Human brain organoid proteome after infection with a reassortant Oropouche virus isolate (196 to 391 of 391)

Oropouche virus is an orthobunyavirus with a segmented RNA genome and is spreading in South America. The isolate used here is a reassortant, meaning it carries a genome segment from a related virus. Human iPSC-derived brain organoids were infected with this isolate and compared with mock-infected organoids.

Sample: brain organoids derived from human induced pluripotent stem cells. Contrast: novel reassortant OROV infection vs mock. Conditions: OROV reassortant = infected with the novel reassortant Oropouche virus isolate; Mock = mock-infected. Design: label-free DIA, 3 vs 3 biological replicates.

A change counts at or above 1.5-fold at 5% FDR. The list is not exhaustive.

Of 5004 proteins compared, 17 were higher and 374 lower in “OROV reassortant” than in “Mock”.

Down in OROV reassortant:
Symbol	Name	Fold change	Consistent replicates
RPL23A	Large ribosomal subunit protein uL23	2.3x	3/3
APBB1	Amyloid beta precursor protein binding family B member 1	2.3x	3/3
PLOD1	Procollagen-lysine,2-oxoglutarate 5-dioxygenase 1	2.3x	3/3
RPL32	Large ribosomal subunit protein eL32	2.3x	3/3
RASAL2	Ras GTPase-activating protein nGAP	2.3x	3/3
TMEM132A	Transmembrane protein 132A	2.3x	3/3
STAU1	Double-stranded RNA-binding protein Staufen homolog 1	2.3x	3/3
RPL28	Large ribosomal subunit protein eL28	2.3x	3/3
GOLIM4	Golgi integral membrane protein 4	2.3x	3/3
RPL23	Large ribosomal subunit protein uL14	2.3x	3/3
ARPP19	cAMP-regulated phosphoprotein 19	2.3x	3/3
PCDHGB6	Protocadherin gamma-B6	2.3x	3/3
RPL17	Large ribosomal subunit protein uL22	2.3x	3/3
DNASE2	Deoxyribonuclease-2-alpha	2.3x	2/2
RPL7A	Large ribosomal subunit protein eL8	2.3x	3/3
MRPL50	Large ribosomal subunit protein mL50	2.3x	3/3
POLR2E	DNA-directed RNA polymerases I, II, and III subunit RPABC1	2.3x	3/3
CSNK1E	Casein kinase I isoform epsilon	2.3x	3/3
RPL8	Large ribosomal subunit protein uL2	2.3x	3/3
HDLBP	Vigilin	2.2x	3/3
RPL10A	Large ribosomal subunit protein uL1	2.2x	3/3
TMEM259	Membralin	2.2x	3/3
KDM3B	Lysine-specific demethylase 3B	2.2x	3/3
ERF	ETS domain-containing transcription factor ERF	2.2x	2/2
RBFOX2	RNA binding protein fox-1 homolog 2	2.2x	3/3
DCHS1	Protocadherin-16	2.2x	3/3
FAU	Ubiquitin-like FUBI-ribosomal protein eS30 fusion protein	2.2x	3/3
ANKHD1	Ankyrin repeat and KH domain-containing protein 1	2.2x	3/3
ORMDL3	ORM1-like protein 3	2.2x	2/2
RPL7	Large ribosomal subunit protein uL30	2.2x	3/3
SEZ6L2	Seizure 6-like protein 2	2.2x	3/3
OAT	Ornithine aminotransferase, mitochondrial	2.2x	3/3
DDX54	ATP-dependent RNA helicase DDX54	2.2x	2/2
RPL26	Large ribosomal subunit protein uL24	2.2x	3/3
CHD8	Chromodomain-helicase-DNA-binding protein 8	2.2x	3/3
TCEAL4	Transcription elongation factor A protein-like 4	2.2x	3/3
RPL15	Large ribosomal subunit protein eL15	2.2x	3/3
DVL1P1/DVL1	Putative segment polarity protein dishevelled homolog DVL1P1	2.2x	3/3
PBXIP1	Pre-B-cell leukemia transcription factor-interacting protein 1	2.2x	3/3
ARFGAP3	ADP-ribosylation factor GTPase-activating protein 3	2.2x	3/3
KIF1B	Kinesin-like protein KIF1B	2.2x	3/3
WDR3	WD repeat-containing protein 3	2.1x	3/3
NISCH	Nischarin	2.1x	3/3
PREPL	Prolyl endopeptidase-like	2.1x	2/2
RPL35A	Large ribosomal subunit protein eL33	2.1x	3/3
RPL9	Large ribosomal subunit protein uL6	2.1x	3/3
WBP2	WW domain-binding protein 2	2.1x	3/3
MORF4L2	Mortality factor 4-like protein 2	2.1x	3/3
STX8	Syntaxin-8	2.1x	3/3
DCAF8	DDB1- and CUL4-associated factor 8	2.1x	3/3
HERC1	Probable E3 ubiquitin-protein ligase HERC1	2.1x	3/3
RPL18A	Large ribosomal subunit protein eL20	2.1x	3/3
GFM2	Ribosome-releasing factor 2, mitochondrial	2.1x	2/2
HID1	Protein HID1	2.1x	3/3
MAGED2	Melanoma-associated antigen D2	2.1x	3/3
CPD	Carboxypeptidase D	2.1x	3/3
ELOC	Elongin-C	2.1x	3/3
RPL5	Large ribosomal subunit protein uL18	2.1x	3/3
RBM42	RNA-binding protein 42	2.1x	3/3
CLUH	Clustered mitochondria protein homolog	2.1x	3/3
RPL13A	Large ribosomal subunit protein uL13	2.1x	3/3
GDAP2	Ganglioside-induced differentiation-associated protein 2	2.1x	3/3
GRPEL1	GrpE protein homolog 1, mitochondrial	2.1x	3/3
STAU2	Double-stranded RNA-binding protein Staufen homolog 2	2.1x	3/3
PCM1	Pericentriolar material 1 protein	2x	3/3
CRB2	Protein crumbs homolog 2	2x	3/3
RBM7	RNA-binding protein 7	2x	3/3
ATP5F1D	ATP synthase F(1) complex subunit delta, mitochondrial	2x	3/3
NDE1	Nuclear distribution protein nudE homolog 1	2x	2/2
KIDINS220	Kinase D-interacting substrate of 220 kDa	2x	3/3
GIGYF2	GRB10-interacting GYF protein 2	2x	3/3
NDUFS6	NADH dehydrogenase [ubiquinone] iron-sulfur protein 6, mitochondrial	2x	3/3
MSI1	RNA-binding protein Musashi homolog 1	2x	3/3
GATAD2B	Transcriptional repressor p66-beta	2x	3/3
RNF25	E3 ubiquitin-protein ligase RNF25	2x	3/3
SQLE	Squalene monooxygenase	2x	3/3
PRNP	Major prion protein	2x	2/2
RPS27	Small ribosomal subunit protein eS27	2x	3/3
CUL7	Cullin-7	2x	3/3
BRD2	Bromodomain-containing protein 2	2x	3/3
MEX3A	RNA-binding protein MEX3A	2x	3/3
PPIL2	RING-type E3 ubiquitin-protein ligase PPIL2	2x	3/3
CELF3	CUGBP Elav-like family member 3	1.9x	3/3
RPS28	Small ribosomal subunit protein eS28	1.9x	3/3
TSEN34	tRNA-splicing endonuclease subunit Sen34	1.9x	3/3
SKP1	S-phase kinase-associated protein 1	1.9x	3/3
RPL11	Large ribosomal subunit protein uL5	1.9x	3/3
RPS24	Small ribosomal subunit protein eS24	1.9x	3/3
NDUFA2	NADH dehydrogenase [ubiquinone] 1 alpha subcomplex subunit 2	1.9x	3/3
DHX30	ATP-dependent RNA helicase DHX30	1.9x	3/3
ELAVL1	ELAV-like protein 1	1.9x	3/3
GFM1	Elongation factor G, mitochondrial	1.9x	3/3
RRBP1	Ribosome-binding protein 1	1.9x	3/3
RPL3	Large ribosomal subunit protein uL3	1.9x	3/3
FLRT3	Leucine-rich repeat transmembrane protein FLRT3	1.9x	3/3
INF2	Inverted formin-2	1.9x	3/3
MSMO1	Methylsterol monooxygenase 1	1.9x	3/3
CDH11	Cadherin-11	1.9x	3/3
NGDN	Neuroguidin	1.9x	3/3
EMX2	Homeobox protein EMX2	1.9x	2/2
APC	Adenomatous polyposis coli protein	1.9x	2/2
SON	Protein SON	1.9x	3/3
MARCHF5	E3 ubiquitin-protein ligase MARCHF5	1.9x	3/3
ZC3H14	Zinc finger CCCH domain-containing protein 14	1.9x	3/3
OCIAD2	OCIA domain-containing protein 2	1.9x	3/3
NDUFA6	NADH dehydrogenase [ubiquinone] 1 alpha subcomplex subunit 6	1.9x	3/3
BRI3BP	BRI3-binding protein	1.9x	3/3
CWC15	Spliceosome-associated protein CWC15 homolog	1.9x	3/3
GTF2B	Transcription initiation factor IIB	1.9x	3/3
BUD31	Protein BUD31 homolog	1.9x	3/3
RPS11	Small ribosomal subunit protein uS17	1.9x	3/3
SMU1	WD40 repeat-containing protein SMU1	1.9x	3/3
KIF13B	Kinesin-like protein KIF13B	1.8x	3/3
OXA1L	Mitochondrial inner membrane protein OXA1L	1.8x	3/3
RPS18	Small ribosomal subunit protein uS13	1.8x	3/3
RPL12	Large ribosomal subunit protein uL11	1.8x	3/3
RPS17	Small ribosomal subunit protein eS17	1.8x	3/3
CEP170B	Centrosomal protein of 170 kDa protein B	1.8x	3/3
EGLN1	Egl nine homolog 1	1.8x	3/3
ATP6AP1	V-type proton ATPase subunit S1	1.8x	2/2
SCD5	Stearoyl-CoA desaturase 5	1.8x	3/3
ZFR	Zinc finger RNA-binding protein	1.8x	3/3
RPS13	Small ribosomal subunit protein uS15	1.8x	3/3
BTF3	Transcription factor BTF3	1.8x	3/3
RPL30	Large ribosomal subunit protein eL30	1.8x	3/3
NDUFA5	NADH dehydrogenase [ubiquinone] 1 alpha subcomplex subunit 5	1.8x	3/3
LYSMD1	LysM and putative peptidoglycan-binding domain-containing protein 1	1.8x	3/3
RPS15A	Small ribosomal subunit protein uS8	1.8x	3/3
FXR1	RNA-binding protein FXR1	1.8x	3/3
IGSF8	Immunoglobulin superfamily member 8	1.8x	3/3
PKN1	Serine/threonine-protein kinase N1	1.8x	3/3
CLPTM1	Putative lipid scramblase CLPTM1	1.8x	3/3
BCAR1	Breast cancer anti-estrogen resistance protein 1	1.8x	3/3
DTX3	Probable E3 ubiquitin-protein ligase DTX3	1.8x	3/3
RBM22	Pre-mRNA-splicing factor RBM22	1.8x	3/3
RPS16	Small ribosomal subunit protein uS9	1.8x	3/3
PRRC2C	Protein PRRC2C	1.8x	3/3
SURF1	Surfeit locus protein 1	1.8x	3/3
GHITM	Growth hormone-inducible transmembrane protein	1.8x	3/3
FBXO42	F-box only protein 42	1.8x	3/3
PRPF38A	Pre-mRNA-splicing factor 38A	1.7x	3/3
CADM3	Cell adhesion molecule 3	1.7x	3/3
SART1	U4/U6.U5 tri-snRNP-associated protein 1	1.7x	3/3
NDUFV2	NADH dehydrogenase [ubiquinone] flavoprotein 2, mitochondrial	1.7x	3/3
HNRNPA0	Heterogeneous nuclear ribonucleoprotein A0	1.7x	3/3
SQSTM1	Sequestosome-1	1.7x	3/3
TTYH3	Protein tweety homolog 3	1.7x	3/3
ARMC1	Armadillo repeat-containing protein 1	1.7x	3/3
FAM162A	Protein FAM162A	1.7x	3/3
FUBP3	Far upstream element-binding protein 3	1.7x	3/3
CTSD	Cathepsin D	1.7x	3/3
STON1	Stonin-1	1.7x	3/3
ANKRD17	Ankyrin repeat domain-containing protein 17	1.7x	3/3
CIRBP	Cold-inducible RNA-binding protein	1.7x	3/3
RPS26	Small ribosomal subunit protein eS26	1.7x	3/3
MFF	Mitochondrial fission factor	1.7x	3/3
N4BP2	NEDD4-binding protein 2	1.7x	3/3
LRP1	Prolow-density lipoprotein receptor-related protein 1	1.7x	3/3
NDUFS8	NADH dehydrogenase [ubiquinone] iron-sulfur protein 8, mitochondrial	1.7x	3/3
KIF5A	Kinesin heavy chain isoform 5A	1.7x	3/3
SLIRP	SRA stem-loop-interacting RNA-binding protein, mitochondrial	1.7x	3/3
RPL22	Large ribosomal subunit protein eL22	1.7x	3/3
SRRM2	Serine/arginine repetitive matrix protein 2	1.7x	3/3
ERH	Enhancer of rudimentary homolog	1.7x	3/3
CADM1	Cell adhesion molecule 1	1.6x	3/3
RPS9	Small ribosomal subunit protein uS4	1.6x	3/3
TCF25	Ribosome quality control complex subunit TCF25	1.6x	3/3
SF1	Splicing factor 1	1.6x	3/3
SELENOO	Protein adenylyltransferase SelO, mitochondrial	1.6x	3/3
ENY2	Transcription and mRNA export factor ENY2	1.6x	3/3
ZC3H15	Zinc finger CCCH domain-containing protein 15	1.6x	3/3
SPAG7	Sperm-associated antigen 7	1.6x	3/3
CSNK1A1	Casein kinase I isoform alpha	1.6x	3/3
TIMM50	Mitochondrial import inner membrane translocase subunit TIM50	1.6x	3/3
AKAP9	A-kinase anchor protein 9	1.6x	3/3
RPRD2	Regulation of nuclear pre-mRNA domain-containing protein 2	1.6x	3/3
OSBPL8	Oxysterol-binding protein-related protein 8	1.6x	3/3
CD99L2	CD99 antigen-like protein 2	1.6x	3/3
LARP1	La-related protein 1	1.6x	3/3
SH3BGRL	Adapter SH3BGRL	1.6x	3/3
NDUFS1	NADH-ubiquinone oxidoreductase 75 kDa subunit, mitochondrial	1.6x	3/3
DCAF7	DDB1- and CUL4-associated factor 7	1.6x	3/3
ISY1	Pre-mRNA-splicing factor ISY1 homolog	1.6x	3/3
CDC42EP4	Cdc42 effector protein 4	1.6x	3/3
COPZ1	Coatomer subunit zeta-1	1.6x	3/3
SMNDC1	Survival of motor neuron-related-splicing factor 30	1.6x	3/3
GOLGB1	Golgin subfamily B member 1	1.6x	3/3
ADAR	Double-stranded RNA-specific adenosine deaminase	1.6x	3/3
VPS28	Vacuolar protein sorting-associated protein 28 homolog	1.6x	3/3
ATXN10	Ataxin-10	1.5x	3/3
MRPS31	Small ribosomal subunit protein mS31	1.5x	3/3
RPS12	Small ribosomal subunit protein eS12	1.5x	3/3
EPHA4	Ephrin type-A receptor 4	1.5x	3/3
CC2D1A	Coiled-coil and C2 domain-containing protein 1A	1.5x	3/3
LRPAP1	Alpha-2-macroglobulin receptor-associated protein	1.5x	3/3
ATAD1	Outer mitochondrial transmembrane helix translocase	1.5x	3/3